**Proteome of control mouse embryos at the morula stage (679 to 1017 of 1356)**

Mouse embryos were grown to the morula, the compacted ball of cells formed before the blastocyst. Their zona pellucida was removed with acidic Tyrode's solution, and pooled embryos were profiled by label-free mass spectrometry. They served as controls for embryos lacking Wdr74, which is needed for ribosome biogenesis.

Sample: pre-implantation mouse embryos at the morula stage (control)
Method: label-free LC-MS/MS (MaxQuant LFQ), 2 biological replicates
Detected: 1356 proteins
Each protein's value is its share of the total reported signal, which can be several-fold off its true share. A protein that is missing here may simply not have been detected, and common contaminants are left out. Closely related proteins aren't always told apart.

T-cell immunoglobulin and mucin domain-containing protein 2 (Timd2): 58 ppm; Guanine nucleotide-binding protein G(i) subunit alpha-2 (Gnai2/Gnai1): 58 ppm; Glutamine--fructose-6-phosphate aminotransferase [isomerizing] 1 (Gfpt1): 58 ppm; rRNA 2'-O-methyltransferase fibrillarin (Fbl): 58 ppm; Syntaxin-12 (Stx12): 57 ppm; 26S proteasome non-ATPase regulatory subunit 6 (Psmd6): 57 ppm, seen in 1 of 2; V-type proton ATPase subunit E 1 (Atp6v1e1): 57 ppm; Vigilin (Hdlbp): 57 ppm; DnaJ homolog subfamily B member 6 (Dnajb6): 57 ppm; Replication protein A 70 kDa DNA-binding subunit (Rpa1): 57 ppm; Protein VAC14 homolog (Vac14): 57 ppm; Gamma-aminobutyric acid receptor-associated protein-like 2 (Gabarapl2): 57 ppm, seen in 1 of 2; Serine-threonine kinase receptor-associated protein (Strap): 57 ppm; AP-2 complex subunit alpha-1 (Ap2a1): 57 ppm; V-type proton ATPase subunit C 1 (Atp6v1c1): 57 ppm; NADH-ubiquinone oxidoreductase 75 kDa subunit, mitochondrial (Ndufs1): 56 ppm; Protein arginine N-methyltransferase 1 (Prmt1): 56 ppm; ADP/ATP translocase 1 (Slc25a4): 56 ppm; Serine/threonine-protein phosphatase PGAM5, mitochondrial (Pgam5): 55 ppm; Superoxide dismutase [Mn], mitochondrial (Sod2): 55 ppm; Amino acid transporter heavy chain SLC3A2 (Slc3a2): 55 ppm; Galactokinase (Galk1): 55 ppm; Tight junction protein 1 (Tjp1): 55 ppm, seen in 1 of 2.
ATP-dependent RNA helicase DHX15 (Dhx15): 55 ppm; Transmembrane protein 14C (Tmem14c): 55 ppm, seen in 1 of 2; Small ribosomal subunit protein eS26 (Rps26): 55 ppm, seen in 1 of 2; Cytosolic non-specific dipeptidase (Cndp2): 55 ppm, seen in 1 of 2; Platelet-activating factor acetylhydrolase IB subunit alpha1 (Pafah1b3): 55 ppm; Regulator of nonsense transcripts 1 (Upf1): 55 ppm; Protein mago nashi homolog (Magoh/Magohb): 54 ppm; Succinate--CoA ligase [ADP-forming] subunit beta, mitochondrial (Sucla2): 54 ppm; 26S proteasome regulatory subunit 8 (Psmc5): 54 ppm; Coatomer subunit epsilon (Cope): 54 ppm; 2-amino-3-ketobutyrate coenzyme A ligase, mitochondrial (Gcat): 53 ppm, seen in 1 of 2; Myosin regulatory light chain 12B (Myl12b/Myl9): 53 ppm; Ubiquilin-1 (Ubqln1): 53 ppm, seen in 1 of 2; Large ribosomal subunit protein uL4 (Rpl4): 53 ppm; Glutathione S-transferase P 1 (Gstp1): 53 ppm; Serine/threonine-protein phosphatase 2A catalytic subunit alpha isoform (Ppp2ca): 52 ppm; Unconventional myosin-Vb (Myo5b): 52 ppm; Dolichyl-diphosphooligosaccharide--protein glycosyltransferase subunit 2 (Rpn2): 52 ppm, seen in 1 of 2; Dolichyl-diphosphooligosaccharide--protein glycosyltransferase 48 kDa subunit (Ddost): 52 ppm; Citramalyl-CoA lyase, mitochondrial (Clybl): 52 ppm; Microtubule-associated protein RP/EB family member 2 (Mapre2): 52 ppm; Heat shock 70 kDa protein 1A (Hspa1a/Hspa1b): 52 ppm; Gem-associated protein 5 (Gemin5): 51 ppm.
Calcium-regulated heat stable protein 1 (Carhsp1): 51 ppm, seen in 1 of 2; Protein phosphatase 1A (Ppm1a): 51 ppm; Proteasome subunit alpha type-4 (Psma4): 51 ppm; Heat shock-related 70 kDa protein 2 (Hspa2): 51 ppm; ATP synthase peripheral stalk subunit OSCP, mitochondrial (Atp5po): 51 ppm, seen in 1 of 2; Aminoacyl tRNA synthase complex-interacting multifunctional protein 1 (Aimp1): 51 ppm; UDP-N-acetylhexosamine pyrophosphorylase (Uap1): 50 ppm; Tyrosine-protein phosphatase non-receptor type 11 (Ptpn11): 50 ppm; High mobility group protein B2 (Hmgb2): 50 ppm, seen in 1 of 2; DNA-directed RNA polymerases I, II, and III subunit RPABC3 (Polr2h): 50 ppm; Tubulin beta-3 chain (Tubb3): 50 ppm, seen in 1 of 2; Developmental pluripotency-associated protein 3 (Dppa3): 50 ppm; DNA mismatch repair protein Msh2 (Msh2): 50 ppm; Large ribosomal subunit protein eL13 (Rpl13): 49 ppm; Far upstream element-binding protein 1 (Fubp1): 49 ppm; Protein transport protein Sec23A (Sec23a): 49 ppm; Pyrroline-5-carboxylate reductase 3 (Pycr3): 49 ppm; Pyruvate dehydrogenase protein X component, mitochondrial (Pdhx): 49 ppm; Sec1 family domain-containing protein 1 (Scfd1): 48 ppm; N-acetylneuraminate lyase (Npl): 48 ppm; Eukaryotic translation initiation factor 6 (Eif6): 48 ppm; Mitogen-activated protein kinase 1 (Mapk1): 48 ppm; Adenylosuccinate lyase (Adsl): 48 ppm.
Rho GTPase-activating protein 1 (Arhgap1): 48 ppm; Eukaryotic translation initiation factor 3 subunit F (Eif3f): 48 ppm, seen in 1 of 2; Small glutamine-rich tetratricopeptide repeat-containing protein alpha (Sgta): 48 ppm; Heat shock protein 75 kDa, mitochondrial (Trap1): 48 ppm; ATP-citrate synthase (Acly): 47 ppm; Propionyl-CoA carboxylase beta chain, mitochondrial (Pccb): 47 ppm; Tropomyosin alpha-3 chain (Tpm3/Tpm1/Tpm2): 46 ppm, seen in 1 of 2; Pre-mRNA-splicing regulator WTAP (Wtap): 46 ppm; Calpain-1 catalytic subunit (Capn1): 46 ppm; D-dopachrome decarboxylase (Ddt): 46 ppm; Protein phosphatase 1 regulatory subunit 7 (Ppp1r7): 46 ppm; Coatomer subunit zeta-1 (Copz1): 46 ppm; Ribonucleoside-diphosphate reductase large subunit (Rrm1): 46 ppm; Polyadenylate-binding protein 2 (Pabpn1): 46 ppm; ATP-binding cassette sub-family E member 1 (Abce1): 46 ppm, seen in 1 of 2; Cyclin-dependent kinase 5 (Cdk5): 45 ppm; DNA replication licensing factor MCM2 (Mcm2): 45 ppm; Perilipin-3 (Plin3): 45 ppm; Cysteine desulfurase (Nfs1): 45 ppm; Large ribosomal subunit protein eL24 (Rpl24): 44 ppm; Glycerol-3-phosphate dehydrogenase, mitochondrial (Gpd2): 44 ppm, seen in 1 of 2; Asparagine--tRNA ligase, cytoplasmic (Nars1): 44 ppm; Cysteine and histidine-rich domain-containing protein 1 (Chordc1): 44 ppm.
Spliceosome associated factor 3, U4/U6 recycling protein (Sart3): 44 ppm; Cystathionine gamma-lyase (Cth): 43 ppm; Microtubule-associated protein RP/EB family member 1 (Mapre1): 43 ppm; Small nuclear ribonucleoprotein Sm D2 (Snrpd2): 43 ppm; Chloride intracellular channel protein 4 (Clic4): 43 ppm; Golgi reassembly-stacking protein 2 (Gorasp2): 43 ppm; Coatomer subunit gamma-2 (Copg2): 43 ppm; Leucine--tRNA ligase, cytoplasmic (Lars1): 43 ppm; Poly [ADP-ribose] polymerase 1 (Parp1): 42 ppm; Eukaryotic translation initiation factor 3 subunit E (Eif3e): 42 ppm; Solute carrier family 12 member 9 (Slc12a9): 42 ppm; Ubiquitin carboxyl-terminal hydrolase 14 (Usp14): 42 ppm, seen in 1 of 2; U5 small nuclear ribonucleoprotein 200 kDa helicase (Snrnp200): 41 ppm; DNA replication licensing factor MCM7 (Mcm7): 41 ppm; Ubiquitin-conjugating enzyme E2 G1 (Ube2g1): 41 ppm, seen in 1 of 2; Dephospho-CoA kinase domain-containing protein (Dcakd): 41 ppm; Glucosamine-6-phosphate deaminase 2 (Gnpda2): 41 ppm; Large proline-rich protein BAG6 (Bag6): 41 ppm; WD repeat-containing protein 82 (Wdr82): 41 ppm; Histone H1.3 (H1-3): 41 ppm, seen in 1 of 2; Hsp90 co-chaperone Cdc37 (Cdc37): 40 ppm; Acyl-protein thioesterase 1 (Lypla1): 40 ppm, seen in 1 of 2; Geranylgeranyl transferase type-2 subunit alpha (Rabggta): 40 ppm.
Transcription elongation factor A protein 1 (Tcea1): 40 ppm; Thioredoxin domain-containing protein 5 (Txndc5): 40 ppm; Jupiter microtubule associated homolog 2 (Jpt2): 40 ppm; AP-1 complex subunit gamma-1 (Ap1g1): 40 ppm; T-cell leukemia/lymphoma protein 1A (Tcl1a): 40 ppm; DnaJ homolog subfamily B member 4 (Dnajb4): 40 ppm; Ras-related protein Rab-3D (Rab3d): 40 ppm; Large ribosomal subunit protein eL14 (Rpl14): 39 ppm; 28S rRNA (cytosine-C(5))-methyltransferase (Nop2): 39 ppm; Small nuclear ribonucleoprotein Sm D3 (Snrpd3): 39 ppm, seen in 1 of 2; Fibronectin type III and SPRY domain-containing protein 1 (Fsd1): 39 ppm; Persulfide dioxygenase ETHE1, mitochondrial (Ethe1): 39 ppm; CCR4-NOT transcription complex subunit 1 (Cnot1): 38 ppm; Transmembrane 9 superfamily member 2 (Tm9sf2): 38 ppm; Proteasome subunit beta type-3 (Psmb3): 38 ppm; Histone deacetylase 1 (Hdac1): 38 ppm, seen in 1 of 2; Ribonucleoside-diphosphate reductase subunit M2 B (Rrm2b): 38 ppm, seen in 1 of 2; Glutaredoxin-related protein 5, mitochondrial (Glrx5): 38 ppm; ELMO domain-containing protein 2 (Elmod2): 38 ppm, seen in 1 of 2; Eukaryotic translation initiation factor 2A (Eif2a): 38 ppm, seen in 1 of 2; RNA cytosine C(5)-methyltransferase NSUN2 (Nsun2): 38 ppm; Citron Rho-interacting kinase (Cit): 38 ppm; 26S proteasome regulatory subunit 6A (Psmc3): 38 ppm.
Transcription factor BTF3 homolog 4 (Btf3l4): 37 ppm, seen in 1 of 2; Afadin (Afdn): 37 ppm; CXXC motif containing zinc binding protein (Czib): 37 ppm; Mitochondrial disaggregase (Clpb): 37 ppm; DNA-directed RNA polymerase II subunit RPB7 (Polr2g): 37 ppm; Calcium uptake protein 2, mitochondrial (Micu2): 37 ppm; Disks large-associated protein 4 (Dlgap4): 37 ppm; Clathrin light chain B (Cltb): 37 ppm, seen in 1 of 2; RNA-binding protein FUS (Fus): 37 ppm, seen in 1 of 2; Unconventional myosin-VI (Myo6): 36 ppm; F-actin-capping protein subunit alpha-2 (Capza2): 36 ppm; Fatty acid synthase (Fasn): 36 ppm; Proteasome subunit beta type-4 (Psmb4): 36 ppm; Cytochrome c1, heme protein, mitochondrial (Cyc1): 36 ppm, seen in 1 of 2; Long-chain-fatty-acid--CoA ligase 4 (Acsl4): 36 ppm, seen in 1 of 2; Unconventional myosin-Ib (Myo1b): 36 ppm, seen in 1 of 2; Eukaryotic translation initiation factor 4H (Eif4h): 35 ppm; Peroxiredoxin-6 (Prdx6): 35 ppm; Importin subunit alpha-7 (Kpna6): 35 ppm, seen in 1 of 2; Peroxisomal membrane protein 11B (Pex11b): 35 ppm; ATP synthase peripheral stalk subunit d, mitochondrial (Atp5pd): 35 ppm; Ras GTPase-activating-like protein IQGAP1 (Iqgap1): 35 ppm; EH domain-containing protein 4 (Ehd4): 34 ppm, seen in 1 of 2.
Branched-chain-amino-acid aminotransferase, cytosolic (Bcat1): 34 ppm, seen in 1 of 2; Prolyl endopeptidase (Prep): 34 ppm; Stathmin (Stmn1): 34 ppm; Nesprin-2 (Syne2): 34 ppm, seen in 1 of 2; Peptidyl-prolyl cis-trans isomerase-like 1 (Ppil1): 34 ppm; Metaxin-1 (Mtx1): 34 ppm; Ataxin-2-like protein (Atxn2l): 34 ppm; ATP synthase F(0) complex subunit e, mitochondrial (Atp5me): 34 ppm, seen in 1 of 2; Phosphoinositide 3-kinase regulatory subunit 4 (Pik3r4): 34 ppm; Succinate dehydrogenase [ubiquinone] iron-sulfur subunit, mitochondrial (Sdhb): 33 ppm; Cytochrome b5 (Cyb5a): 33 ppm; Small ribosomal subunit protein eS28 (Rps28): 33 ppm; Proteasome subunit alpha type-5 (Psma5): 33 ppm, seen in 1 of 2; 2-iminobutanoate/2-iminopropanoate deaminase (Rida): 33 ppm; 26S proteasome non-ATPase regulatory subunit 12 (Psmd12): 33 ppm, seen in 1 of 2; V-type proton ATPase subunit G 1 (Atp6v1g1): 33 ppm; Vacuolar protein sorting-associated protein 4A (Vps4a): 33 ppm; DnaJ homolog subfamily C member 21 (Dnajc21): 33 ppm; Small ribosomal subunit protein eS21 (Rps21): 33 ppm, seen in 1 of 2; Large ribosomal subunit protein uL1 (Rpl10a): 33 ppm, seen in 1 of 2; Peptide-N(4)-(N-acetyl-beta-glucosaminyl)asparagine amidase (Ngly1): 33 ppm; Alpha-methylacyl-CoA racemase (Amacr): 32 ppm; Splicing factor 3B subunit 1 (Sf3b1): 32 ppm.
Proteasome subunit alpha type-1 (Psma1): 32 ppm; DNA topoisomerase 1 (Top1): 32 ppm; Cation-independent mannose-6-phosphate receptor (Igf2r): 32 ppm, seen in 1 of 2; Tumor protein D54 (Tpd52l2): 31 ppm, seen in 1 of 2; Eukaryotic translation initiation factor 3 subunit J-A (Eif3j1/Eif3j2): 31 ppm, seen in 1 of 2; Importin subunit alpha-4 (Kpna3): 31 ppm; Glutathione S-transferase theta-2 (Gstt2): 31 ppm; Sodium-dependent multivitamin transporter (Slc5a6): 31 ppm; Macrophage migration inhibitory factor (Mif): 31 ppm, seen in 1 of 2; Trifunctional purine biosynthetic protein adenosine-3 (Gart): 31 ppm; Casein kinase II subunit alpha (Csnk2a1): 31 ppm; Ras-related protein Rap-1b (Rap1b): 31 ppm; Large ribosomal subunit protein eL20 (Rpl18a): 31 ppm; RNA-splicing ligase RtcB homolog (Rtcb): 31 ppm, seen in 1 of 2; Small ribosomal subunit protein uS19 (Rps15): 30 ppm, seen in 1 of 2; Dynein axonemal assembly factor 5 (Dnaaf5): 30 ppm; Nucleolar protein 56 (Nop56): 30 ppm; Large ribosomal subunit protein eL37 (Rpl37): 30 ppm, seen in 1 of 2; Chromobox protein homolog 3 (Cbx3): 29 ppm; ATP-dependent clpX-like chaperone, mitochondrial (Clpx): 29 ppm, seen in 1 of 2; Ubiquitin carboxyl-terminal hydrolase 7 (Usp7): 29 ppm, seen in 1 of 2; Rab3 GTPase-activating protein non-catalytic subunit (Rab3gap2): 29 ppm; Translation initiation factor eIF2B subunit epsilon (Eif2b5): 28 ppm.
Calcium-binding protein 39 (Cab39): 28 ppm, seen in 1 of 2; AP-2 complex subunit mu (Ap2m1): 28 ppm, seen in 1 of 2; Nuclear receptor-binding protein (Nrbp1): 28 ppm; Prothymosin alpha (Ptma): 27 ppm, seen in 1 of 2; Proteasome activator complex subunit 3 (Psme3): 27 ppm; Ubiquitin-protein ligase E3A (Ube3a): 27 ppm; WD repeat-containing protein 18 (Wdr18): 27 ppm; CAAX prenyl protease 1 homolog (Zmpste24): 27 ppm, seen in 1 of 2; Rap1 GTPase-GDP dissociation stimulator 1 (Rap1gds1): 27 ppm, seen in 1 of 2; YTH domain-containing family protein 2 (Ythdf2): 27 ppm, seen in 1 of 2; ADP-ribosylation factor-like protein 2 (Arl2): 27 ppm; Vacuolar protein sorting-associated protein 29 (Vps29): 27 ppm; Aldehyde dehydrogenase family 16 member A1 (Aldh16a1): 27 ppm; 3-ketoacyl-CoA thiolase A, peroxisomal (Acaa1a): 27 ppm; Large ribosomal subunit protein uL30 (Rpl7): 27 ppm, seen in 1 of 2; 26S proteasome non-ATPase regulatory subunit 14 (Psmd14): 27 ppm, seen in 1 of 2; Caprin-1 (Caprin1): 27 ppm, seen in 1 of 2; Cysteine dioxygenase type 1 (Cdo1): 26 ppm, seen in 1 of 2; Cytochrome b5 type B (Cyb5b): 26 ppm, seen in 1 of 2; Phosphatidylinositol-3-phosphatase SAC1 (Sacm1l): 26 ppm, seen in 1 of 2; Non-POU domain-containing octamer-binding protein (Nono): 26 ppm, seen in 1 of 2; Src substrate cortactin (Cttn): 26 ppm; Golgin subfamily A member 5 (Golga5): 26 ppm.
RNA-binding protein 14 (Rbm14): 26 ppm, seen in 1 of 2; Rabankyrin-5 (Ankfy1): 26 ppm; Ubiquitin carboxyl-terminal hydrolase 10 (Usp10): 26 ppm; Medium-chain specific acyl-CoA dehydrogenase, mitochondrial (Acadm): 25 ppm, seen in 1 of 2; E3 ubiquitin-protein ligase CHIP (Stub1): 25 ppm; Cysteine and glycine-rich protein 1 (Csrp1): 25 ppm; Phosphoribosylformylglycinamidine synthase (Pfas): 25 ppm; Small ribosomal subunit protein eS24 (Rps24): 25 ppm; Cytoplasmic dynein 1 light intermediate chain 1 (Dync1li1): 25 ppm, seen in 1 of 2; N-acetyltaurine hydrolase (Pter): 24 ppm; 26S proteasome non-ATPase regulatory subunit 7 (Psmd7): 24 ppm, seen in 1 of 2; CD9 antigen (Cd9): 24 ppm, seen in 1 of 2; Obg-like ATPase 1 (Ola1): 24 ppm, seen in 1 of 2; S-methyl-5'-thioadenosine phosphorylase (Mtap): 24 ppm; F-actin-capping protein subunit beta (Capzb): 24 ppm, seen in 1 of 2; Eukaryotic translation initiation factor 5B (Eif5b): 24 ppm, seen in 1 of 2; Protein FAM162A (Fam162a): 24 ppm, seen in 1 of 2; Eukaryotic elongation factor 2 kinase (Eef2k): 24 ppm, seen in 1 of 2; Outer mitochondrial transmembrane helix translocase (Atad1): 23 ppm; Peroxisomal membrane protein PEX14 (Pex14): 23 ppm, seen in 1 of 2; Enhancer of rudimentary homolog (Erh): 23 ppm, seen in 1 of 2; Thiopurine S-methyltransferase (Tpmt): 23 ppm, seen in 1 of 2; Phospholipase D1 (Pld1): 23 ppm.
Valine--tRNA ligase (Vars1): 23 ppm; Proline-, glutamic acid- and leucine-rich protein 1 (Pelp1): 23 ppm; Adenine phosphoribosyltransferase (Aprt): 23 ppm, seen in 1 of 2; N-acetylated-alpha-linked acidic dipeptidase 2 (Naalad2): 23 ppm, seen in 1 of 2; Poly(rC)-binding protein 2 (Pcbp2/Pcbp3): 22 ppm, seen in 1 of 2; Myotrophin (Mtpn): 22 ppm, seen in 1 of 2; N-acetylneuraminate-9-phosphate synthase (Nans): 22 ppm; Protein FAM3C (Fam3c): 22 ppm, seen in 1 of 2; Vesicular integral-membrane protein VIP36 (Lman2): 22 ppm, seen in 1 of 2; (E3-independent) E2 ubiquitin-conjugating enzyme UBE2O (Ube2o): 22 ppm, seen in 1 of 2; U6 snRNA-associated Sm-like protein LSm3 (Lsm3): 22 ppm, seen in 1 of 2; Polyadenylate-binding protein-interacting protein 1 (Paip1): 22 ppm, seen in 1 of 2; Succinate--CoA ligase [ADP/GDP-forming] subunit alpha, mitochondrial (Suclg1): 22 ppm, seen in 1 of 2; Myelin expression factor 2 (Myef2): 21 ppm, seen in 1 of 2; Ubiquitin domain-containing protein UBFD1 (Ubfd1): 21 ppm, seen in 1 of 2; Transmembrane protein 41B (Tmem41b): 21 ppm, seen in 1 of 2; Dehydrogenase/reductase SDR family member 1 (Dhrs1): 21 ppm, seen in 1 of 2; Phosphatidate phosphatase LPIN2 (Lpin2): 21 ppm, seen in 1 of 2; Methionine--tRNA ligase, cytoplasmic (Mars1): 21 ppm, seen in 1 of 2; Serine/threonine-protein phosphatase PP1-gamma catalytic subunit (Ppp1cc): 21 ppm, seen in 1 of 2; Protein deacetylase HDAC6 (Hdac6): 21 ppm; Propionyl-CoA carboxylase alpha chain, mitochondrial (Pcca): 21 ppm, seen in 1 of 2; Pre-mRNA-processing factor 19 (Prpf19): 20 ppm, seen in 1 of 2.
Pachytene checkpoint protein 2 homolog (Trip13): 20 ppm; S-formylglutathione hydrolase (Esd): 20 ppm, seen in 1 of 2; Protein transport protein Sec61 subunit beta (Sec61b): 20 ppm, seen in 1 of 2; Protein disulfide-isomerase A4 (Pdia4): 20 ppm, seen in 1 of 2; Developmentally-regulated GTP-binding protein 1 (Drg1): 20 ppm; Adapter molecule crk (Crk): 20 ppm; NPC intracellular cholesterol transporter 1 (Npc1): 20 ppm, seen in 1 of 2; LIM and SH3 domain protein 1 (Lasp1): 20 ppm, seen in 1 of 2; Prefoldin subunit 3 (Vbp1): 20 ppm, seen in 1 of 2; Eukaryotic translation initiation factor 3 subunit K (Eif3k): 20 ppm, seen in 1 of 2; Tryptophan--tRNA ligase, cytoplasmic (Wars1): 20 ppm, seen in 1 of 2; Cytochrome P450 2S1 (Cyp2s1): 20 ppm, seen in 1 of 2; Microtubule-associated protein 1 light chain 3 beta (Map1lc3b): 19 ppm, seen in 1 of 2; Heterogeneous nuclear ribonucleoprotein D-like (Hnrnpdl): 19 ppm, seen in 1 of 2; PHD finger-like domain-containing protein 5A (Phf5a): 19 ppm, seen in 1 of 2; Transmembrane emp24 domain-containing protein 2 (Tmed2): 19 ppm, seen in 1 of 2; Cadherin-1 (Cdh1): 19 ppm; Transducin beta-like protein 3 (Tbl3): 19 ppm, seen in 1 of 2; E3 ubiquitin-protein ligase HUWE1 (Huwe1): 19 ppm, seen in 1 of 2; Serine/arginine-rich splicing factor 6 (Srsf6): 19 ppm, seen in 1 of 2; ADP-ribosylation factor-like protein 3 (Arl3): 19 ppm, seen in 1 of 2; U6 snRNA-associated Sm-like protein LSm6 (Lsm6): 19 ppm, seen in 1 of 2; Alpha-soluble NSF attachment protein (Napa): 18 ppm, seen in 1 of 2.
Pyridoxal-dependent decarboxylase domain-containing protein 1 (Pdxdc1): 18 ppm; SUMO-conjugating enzyme UBC9 (Ube2i): 18 ppm, seen in 1 of 2; Single-stranded DNA-binding protein, mitochondrial (Ssbp1): 18 ppm, seen in 1 of 2; Phenylalanine--tRNA ligase alpha subunit (Farsa): 18 ppm; Serine/threonine-protein kinase DCLK2 (Dclk2): 18 ppm; Leucine-rich PPR motif-containing protein, mitochondrial (Lrpprc): 18 ppm, seen in 1 of 2; Glutathione peroxidase 1 (Gpx1): 18 ppm, seen in 1 of 2; Bifunctional coenzyme A synthase (Coasy): 18 ppm, seen in 1 of 2; Phospholipid hydroperoxide glutathione peroxidase GPX4 (Gpx4): 17 ppm; Polycomb protein Suz12 (Suz12): 17 ppm, seen in 1 of 2; Cytoplasmic dynein 1 intermediate chain 2 (Dync1i2): 17 ppm, seen in 1 of 2; Pre-mRNA-processing-splicing factor 8 (Prpf8): 17 ppm, seen in 1 of 2; Phosphatidylinositol 4,5-bisphosphate 3-kinase catalytic subunit delta isoform (Pik3cd): 17 ppm, seen in 1 of 2; NudC domain-containing protein 2 (Nudcd2): 17 ppm, seen in 1 of 2; MICOS complex subunit Mic27 (Apool): 17 ppm, seen in 1 of 2; Small ribosomal subunit protein uS4 (Rps9): 17 ppm, seen in 1 of 2; Ubiquitin-like protein 4A (Ubl4a): 17 ppm, seen in 1 of 2; Cytosolic acyl coenzyme A thioester hydrolase (Acot7): 17 ppm, seen in 1 of 2; Rab3 GTPase-activating protein catalytic subunit (Rab3gap1): 17 ppm; Xaa-Pro aminopeptidase 1 (Xpnpep1): 17 ppm, seen in 1 of 2; RNA-binding protein FXR1 (Fxr1): 17 ppm, seen in 1 of 2; Kinesin-like protein KIF2C (Kif2c): 17 ppm; Large ribosomal subunit protein eL43 (Rpl37a): 17 ppm, seen in 1 of 2.
Centromere/kinetochore protein zw10 homolog (Zw10): 16 ppm; Endothelial differentiation-related factor 1 (Edf1): 16 ppm, seen in 1 of 2; Cingulin (Cgn): 16 ppm, seen in 1 of 2; DnaJ homolog subfamily A member 3, mitochondrial (Dnaja3): 16 ppm, seen in 1 of 2; Probable ATP-dependent RNA helicase DDX17 (Ddx17): 16 ppm, seen in 1 of 2; U1 small nuclear ribonucleoprotein A (Snrpa): 16 ppm, seen in 1 of 2; Hydroxymethylglutaryl-CoA synthase, cytoplasmic (Hmgcs1): 16 ppm, seen in 1 of 2; Hydroxyacyl-coenzyme A dehydrogenase, mitochondrial (Hadh): 16 ppm, seen in 1 of 2; Tyrosine--tRNA ligase, cytoplasmic (Yars1): 16 ppm, seen in 1 of 2; Large ribosomal subunit protein uL3 (Rpl3): 16 ppm, seen in 1 of 2; Matrin-3 (Matr3): 16 ppm, seen in 1 of 2; Lysine-specific demethylase 2B (Kdm2b): 16 ppm, seen in 1 of 2; MOB-like protein phocein (Mob4): 16 ppm, seen in 1 of 2; Small ubiquitin-related modifier 1 (Sumo1): 16 ppm, seen in 1 of 2; Transmembrane protein 11, mitochondrial (Tmem11): 16 ppm, seen in 1 of 2; Threonine--tRNA ligase 1, cytoplasmic (Tars1): 16 ppm, seen in 1 of 2; Cullin-5 (Cul5): 16 ppm, seen in 1 of 2.